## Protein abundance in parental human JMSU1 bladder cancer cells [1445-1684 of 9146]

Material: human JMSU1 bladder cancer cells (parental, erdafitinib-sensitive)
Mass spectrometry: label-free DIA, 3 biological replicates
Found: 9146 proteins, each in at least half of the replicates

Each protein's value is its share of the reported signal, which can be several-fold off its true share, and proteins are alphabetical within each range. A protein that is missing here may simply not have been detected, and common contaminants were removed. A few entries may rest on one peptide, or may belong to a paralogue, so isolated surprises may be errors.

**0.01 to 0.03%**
Aladin (AAAS) [Q9NRG9]; Target of Nesh-SH3 (ABI3BP) [Q7Z7G0]; Actin-binding LIM protein 1 (ABLIM1) [O14639]; Active breakpoint cluster region-related protein (ABR) [Q12979]; Acyl-CoA-binding domain-containing protein 6 (ACBD6) [Q9BR61]; Fatty acid CoA ligase Acsl3 (ACSL3) [O95573]; Acylphosphatase-2 (ACYP2) [P14621]; Uncharacterized aarF domain-containing protein kinase 5 (ADCK5) [Q3MIX3]; Mitochondrial inner membrane m-AAA protease component AFG3L2 (AFG3L2) [Q9Y4W6]; Arf-GAP domain and FG repeat-containing protein 1 (AGFG1) [P52594]; Serine/threonine-protein phosphatase 6 regulatory ankyrin repeat subunit A (ANKRD28) [O15084]; Acidic leucine-rich nuclear phosphoprotein 32 family member E (ANP32E) [Q9BTT0]; AP-1 complex-associated regulatory protein (AP1AR) [Q63HQ0]; AP-5 complex subunit zeta-1 (AP5Z1) [O43299]; Arfaptin-2 (ARFIP2) [P53365]; Rho GTPase-activating protein 18 (ARHGAP18) [Q8N392]; Rho guanine nucleotide exchange factor 11 (ARHGEF11) [O15085]; ATPase family AAA domain-containing protein 3A (ATAD3A) [Q9NVI7].
ATP synthase peripheral stalk subunit b, mitochondrial (ATP5PB) [P24539]; V-type proton ATPase 16 kDa proteolipid subunit c (ATP6V0C) [P27449]; V-type proton ATPase catalytic subunit A (ATP6V1A) [P38606]; Aurora kinase B (AURKB) [Q96GD4]; BBSome complex member BBS4 (BBS4) [Q96RK4]; B-cell receptor-associated protein 31 (BCAP31) [P51572]; Branched-chain-amino-acid aminotransferase, mitochondrial (BCAT2) [O15382]; Dual E2 ubiquitin-conjugating enzyme/E3 ubiquitin-protein ligase BIRC6 (BIRC6) [Q9NR09]; Vesicle transport protein SEC20 (BNIP1) [Q12981]; BolA-like protein 2 (BOLA2) [Q9H3K6]; Protein BRICK1 (BRK1) [Q8WUW1]; Cullin-associated NEDD8-dissociated protein 1 (CAND1) [Q86VP6]; Zinc finger protein castor homolog 1 (CASZ1) [Q86V15]; Chromobox protein homolog 3 (CBX3) [Q13185]; T-complex protein 1 subunit zeta (CCT6A) [P40227]; Cyclin-dependent kinase 2-associated protein 1 (CDK2AP1) [O14519]; Centromere protein F (CENPF) [P49454]; Centrosomal protein of 85 kDa (CEP85) [Q6P2H3].
Cilia- and flagella-associated protein 97 (CFAP97) [Q9P2B7]; Chromodomain-helicase-DNA-binding protein 8 (CHD8) [Q9HCK8]; Charged multivesicular body protein 2b (CHMP2B) [Q9UQN3]; Clustered mitochondria protein homolog (CLUH) [O75153]; Protein CMSS1 (CMSS1) [Q9BQ75]; CCR4-NOT transcription complex subunit 9 (CNOT9) [Q92600]; Conserved oligomeric Golgi complex subunit 7 (COG7) [P83436]; Coatomer subunit alpha (COPA) [P53621]; Copine-1 (CPNE1) [Q99829]; Cullin-3 (CUL3) [Q13618]; Cullin-4B (CUL4B) [Q13620]; Copper homeostasis protein cutC homolog (CUTC) [Q9NTM9]; Cytochrome b5 (CYB5A) [P00167]; Acyl-CoA-binding protein (DBI) [P07108]; 5' exonuclease Apollo (DCLRE1B) [Q9H816]; DCN1-like protein 5 (DCUN1D5) [Q9BTE7]; N(G),N(G)-dimethylarginine dimethylaminohydrolase 1 (DDAH1) [O94760]; ATP-dependent DNA/RNA helicase DHX36 (DHX36) [Q9H2U1].
Divergent protein kinase domain 2A (DIPK2A) [Q8NDZ4]; DnaJ homolog subfamily C member 21 (DNAJC21) [Q5F1R6]; Dynamin-2 (DNM2) [P50570]; Aspartyl aminopeptidase (DNPEP) [Q9ULA0]; tRNA-dihydrouridine(20) synthase [NAD(P)+]-like (DUS2) [Q9NX74]; Dual specificity protein phosphatase 23 (DUSP23) [Q9BVJ7]; Probable rRNA-processing protein EBP2 (EBNA1BP2) [Q99848]; Proteasome adapter and scaffold protein ECM29 (ECPAS) [Q5VYK3]; Early endosome antigen 1 (EEA1) [Q15075]; Peroxisomal bifunctional enzyme (EHHADH) [Q08426]; Interferon-induced, double-stranded RNA-activated protein kinase (EIF2AK2) [P19525]; Eukaryotic translation initiation factor 3 subunit G (EIF3G) [O75821]; Eukaryotic initiation factor 4A-II (EIF4A2) [Q14240]; Eukaryotic translation initiation factor 5A-2 (EIF5A2) [Q9GZV4]; Elongator complex protein 4 (ELP4) [Q96EB1]; Endoplasmic reticulum membrane protein complex subunit 7 (EMC7) [Q9NPA0]; General transcription and DNA repair factor IIH helicase subunit XPD (ERCC2) [P18074]; Ergosterol biosynthetic protein 28 homolog (ERG28) [Q9UKR5].
EVI5-like protein (EVI5L) [Q96CN4]; Exocyst complex component 3 (EXOC3) [O60645]; Exosome complex component RRP46 (EXOSC5) [Q9NQT4]; Exosome complex component RRP43 (EXOSC8) [Q96B26]; Protein FAM3C (FAM3C) [Q92520]; Protein FAM83H (FAM83H) [Q6ZRV2]; F-box only protein 38 (FBXO38) [Q6PIJ6]; pre-rRNA 2'-O-ribose RNA methyltransferase FTSJ3 (FTSJ3) [Q8IY81]; RNA-binding protein FXR1 (FXR1) [P51114]; UDP-glucose 4-epimerase (GALE) [Q14376]; Granule associated Rac and RHOG effector protein 1 (GARRE1) [O15063]; Intron Large complex component GCFC2 (GCFC2) [P16383]; Glutamate--cysteine ligase catalytic subunit (GCLC) [P48506]; GDP-D-glucose phosphorylase 1 (GDPGP1) [Q6ZNW5]; Glyoxalase domain-containing protein 4 (GLOD4) [Q9HC38]; Glutaredoxin-3 (GLRX3) [O76003]; Guanine nucleotide-binding protein G(I)/G(S)/G(O) subunit gamma-12 (GNG12) [Q9UBI6]; Guanine nucleotide-binding protein-like 3-like protein (GNL3L) [Q9NVN8].
Glucosamine-6-phosphate deaminase 1 (GNPDA1) [P46926]; Golgi membrane protein 1 (GOLM1) [Q8NBJ4]; Glutathione S-transferase omega-1 (GSTO1) [P78417]; Histone H3-7 (H3-7) [Q5TEC6]; HCLS1-associated protein X-1 (HAX1) [O00165]; Host cell factor 2 (HCFC2) [Q9Y5Z7]; Vigilin (HDLBP) [Q00341]; Heme oxygenase 1 (HMOX1) [P09601]; Heterogeneous nuclear ribonucleoprotein U-like protein 1 (HNRNPUL1) [Q9BUJ2]; Protein Hook homolog 3 (HOOK3) [Q86VS8]; Heterochromatin protein 1-binding protein 3 (HP1BP3) [Q5SSJ5]; Inactive hydroxysteroid dehydrogenase-like protein 1 (HSDL1) [Q3SXM5]; Heat shock 70 kDa protein 6 (HSPA6) [P17066]; Isocitrate dehydrogenase [NADP] cytoplasmic (IDH1) [O75874]; Intraflagellar transport protein 140 homolog (IFT140) [Q96RY7]; Inhibitor of nuclear factor kappa-B kinase-interacting protein (IKBIP) [Q70UQ0]; Inositol polyphosphate-4-phosphatase type I A (INPP4A) [Q96PE3]; Integrin alpha-4 (ITGA4) [P13612].
Histone acetyltransferase KAT7 (KAT7) [O95251]; Lysine-specific demethylase 3B (KDM3B) [Q7LBC6]; Kinesin-like protein KIF15 (KIF15) [Q9NS87]; Laminin subunit beta-1 (LAMB1) [P07942]; Laminin subunit gamma-1 (LAMC1) [P11047]; Lysosome-associated membrane glycoprotein 1 (LAMP1) [P11279]; Leucine--tRNA ligase, cytoplasmic (LARS1) [Q9P2J5]; Leukocyte receptor cluster member 1 (LENG1) [Q96BZ8]; LIM domain only protein 7 (LMO7) [Q8WWI1]; Mitogen-activated protein kinase kinase kinase 7 (MAP3K7) [O43318]; Mini-chromosome maintenance complex-binding protein (MCMBP) [Q9BTE3]; MAX gene-associated protein (MGA) [Q8IWI9]; Alpha-1,6-mannosyl-glycoprotein 2-beta-N-acetylglucosaminyltransferase (MGAT2) [Q10469]; MHC class I polypeptide-related sequence A (MICA) [Q29983]; Methylmalonyl-CoA mutase, mitochondrial (MMUT) [P22033]; Helicase MOV-10 (MOV10) [Q9HCE1]; Large ribosomal subunit protein uL1m (MRPL1) [Q9BYD6]; E3 ubiquitin-protein ligase MSL2 (MSL2) [Q9HCI7].
Cytochrome c oxidase subunit 2 (MT-CO2) [P00403]; Transcription termination factor 4, mitochondrial (MTERF4) [Q7Z6M4]; Mitochondrial fission regulator 2 (MTFR2) [Q6P444]; N-alpha-acetyltransferase 25, NatB auxiliary subunit (NAA25) [Q14CX7]; Nicotinate phosphoribosyltransferase (NAPRT) [Q6XQN6]; NADH dehydrogenase [ubiquinone] 1 alpha subcomplex subunit 10, mitochondrial (NDUFA10) [O95299]; Protein NipSnap homolog 1 (NIPSNAP1) [Q9BPW8]; Nucleolar protein 14 (NOP14) [P78316]; Nuclear protein localization protein 4 homolog (NPLOC4) [Q8TAT6]; Nuclear pore complex protein Nup205 (NUP205) [Q92621]; Nuclear valosin-containing protein-like (NVL) [O15381]; Protein odr-4 homolog (ODR4) [Q5SWX8]; Origin recognition complex subunit 1 (ORC1) [Q13415]; Oxysterol-binding protein-related protein 9 (OSBPL9) [Q96SU4]; Prolyl 4-hydroxylase subunit alpha-1 (P4HA1) [P13674]; Polyadenylate-binding protein-interacting protein 1 (PAIP1) [Q9H074]; Protein mono-ADP-ribosyltransferase PARP14 (PARP14) [Q460N5]; Protein-L-isoaspartate(D-aspartate) O-methyltransferase (PCMT1) [P22061].
Protein disulfide-isomerase A5 (PDIA5) [Q14554]; PDZ and LIM domain protein 5 (PDLIM5) [Q96HC4]; 3-phosphoinositide-dependent protein kinase 1 (PDPK1) [O15530]; Sister chromatid cohesion protein PDS5 homolog B (PDS5B) [Q9NTI5]; Protein pelota homolog (PELO) [Q9BRX2]; ATP-dependent 6-phosphofructokinase, platelet type (PFKP) [Q01813]; 6-phosphogluconate dehydrogenase, decarboxylating (PGD) [P52209]; PHD finger protein 14 (PHF14) [O94880]; Phosphorylase b kinase gamma catalytic chain, liver/testis isoform (PHKG2) [P15735]; Phosphatidylinositol 5-phosphate 4-kinase type-2 gamma (PIP4K2C) [Q8TBX8]; Puratrophin-1 (PLEKHG4) [Q58EX7]; Phospholipid transfer protein (PLTP) [P55058]; Paraneoplastic antigen-like protein 5 (PNMA5) [Q96PV4]; DNA polymerase delta catalytic subunit (POLD1) [P28340]; Peptidyl-prolyl cis-trans isomerase D (PPID) [Q08752]; Serine/threonine-protein phosphatase PP1-gamma catalytic subunit (PPP1CC) [P36873]; Serine/threonine-protein phosphatase 2A catalytic subunit beta isoform (PPP2CB) [P62714]; Polyglutamine-binding protein 1 (PQBP1) [O60828].
Glucosidase 2 subunit beta (PRKCSH) [P14314]; Protein arginine N-methyltransferase 5 (PRMT5) [O14744]; Proteasome subunit beta type-8 (PSMB8) [P28062]; Pentatricopeptide repeat-containing protein 1, mitochondrial (PTCD1) [O75127]; Pseudouridylate synthase 7 homolog (PUS7) [Q96PZ0]; PWWP domain-containing DNA repair factor 3A (PWWP3A) [Q2TAK8]; Ras-related C3 botulinum toxin substrate 1 (RAC1) [P63000]; Ras-related C3 botulinum toxin substrate 3 (RAC3) [P60763]; Double-strand-break repair protein rad21 homolog (RAD21) [O60216]; Ral GTPase-activating protein subunit alpha-1 (RALGAPA1) [Q6GYQ0]; Ran-binding protein 10 (RANBP10) [Q6VN20]; Retinoblastoma-like protein 1 (RBL1) [P28749]; RNA-binding protein 12B (RBM12B) [Q8IXT5]; Radixin (RDX) [P35241]; Man(5)GlcNAc(2)-PP-dolichol translocation protein RFT1 (RFT1) [Q96AA3]; Transcription factor RFX3 (RFX3) [P48380]; Ribosomal oxygenase 1 (RIOX1) [Q9H6W3]; Regulator of microtubule dynamics protein 1 (RMDN1) [Q96DB5].
Ribose-5-phosphate isomerase (RPIA) [P49247]; Large ribosomal subunit protein eL20 (RPL18A) [Q02543]; Large ribosomal subunit protein eL28 (RPL28) [P46779]; Large ribosomal subunit protein eL36 (RPL36) [Q9Y3U8]; Small ribosomal subunit protein uS10 (RPS20) [P60866]; Regulatory-associated protein of mTOR (RPTOR) [Q8N122]; Ribosomal RNA processing protein 1 homolog B (RRP1B) [Q14684]; NAD-dependent protein deacylase sirtuin-5, mitochondrial (SIRT5) [Q9NXA8]; Superkiller complex protein 2 (SKIC2) [Q15477]; Electrogenic aspartate/glutamate antiporter SLC25A13, mitochondrial (SLC25A13) [Q9UJS0]; Proton-coupled zinc antiporter SLC30A9, mitochondrial (SLC30A9) [Q6PML9]; Choline transporter-like protein 2 (SLC44A2) [Q8IWA5]; Solute carrier family 45 member 4 (SLC45A4) [Q5BKX6]; Acid sphingomyelinase-like phosphodiesterase 3b (SMPDL3B) [Q92485]; snRNA-activating protein complex subunit 3 (SNAPC3) [Q92966]; Sorting nexin-33 (SNX33) [Q8WV41]; Son of sevenless homolog 1 (SOS1) [Q07889]; Spartin (SPART) [Q8N0X7].
Signal peptidase complex subunit 3 (SPCS3) [P61009]; Msx2-interacting protein (SPEN) [Q96T58]; SPRY domain-containing protein 4 (SPRYD4) [Q8WW59]; Helicase SRCAP (SRCAP) [Q6ZRS2]; Signal transducing adapter molecule 1 (STAM) [Q92783]; Serine-threonine kinase receptor-associated protein (STRAP) [Q9Y3F4]; Spermatid perinuclear RNA-binding protein (STRBP) [Q96SI9]; Succinate--CoA ligase [ADP/GDP-forming] subunit alpha, mitochondrial (SUCLG1) [P53597]; Nesprin-1 (SYNE1) [Q8NF91]; Transcription initiation factor TFIID subunit 6 (TAF6) [P49848]; Transducin beta-like protein 2 (TBL2) [Q9Y4P3]; Transcription elongation regulator 1 (TCERG1) [O14776]; Treacle protein (TCOF1) [Q13428]; Dimethyladenosine transferase 2, mitochondrial (TFB2M) [Q9H5Q4]; Transmembrane 9 superfamily member 3 (TM9SF3) [Q9HD45]; Transportin-3 (TNPO3) [Q9Y5L0]; Quinone oxidoreductase PIG3 (TP53I3) [Q53FA7]; Trafficking protein particle complex subunit 11 (TRAPPC11) [Q7Z392].
Triple functional domain protein (TRIO) [O75962]; TRIO and F-actin-binding protein (TRIOBP) [Q9H2D6]; Translin-associated protein X (TSNAX) [Q99598]; Testis-specific Y-encoded-like protein 5 (TSPYL5) [Q86VY4]; Tetratricopeptide repeat protein 4 (TTC4) [O95801]; Thioredoxin domain-containing protein 5 (TXNDC5) [Q8NBS9]; Ubiquitin conjugation factor E4 B (UBE4B) [O95155]; Uridine 5'-monophosphate synthase (UMPS) [P11172]; Protein unc-119 homolog B (UNC119B) [A6NIH7]; Upstream stimulatory factor 2 (USF2) [Q15853]; General vesicular transport factor p115 (USO1) [O60763]; Ubiquitin carboxyl-terminal hydrolase 4 (USP4) [Q13107]; Protein VAC14 homolog (VAC14) [Q08AM6]; Intermembrane lipid transfer protein VPS13A (VPS13A) [Q96RL7]; Vacuolar protein sorting-associated protein 37B (VPS37B) [Q9H9H4]; GATOR2 complex protein WDR24 (WDR24) [Q96S15]; WD repeat-containing protein 5 (WDR5) [P61964]; Exportin-1 (XPO1) [O14980].
Tyrosine--tRNA ligase, cytoplasmic (YARS1) [P54577]; Tyrosine-protein kinase Yes (YES1) [P07947]; Zinc finger MYM-type protein 1 (ZMYM1) [Q5SVZ6]; Zinc finger MYM-type protein 2 (ZMYM2) [Q9UBW7]; Zinc finger protein 24 (ZNF24) [P17028]; Zinc-regulated GTPase metalloprotein activator 1B (ZNG1B) [Q8IUF1].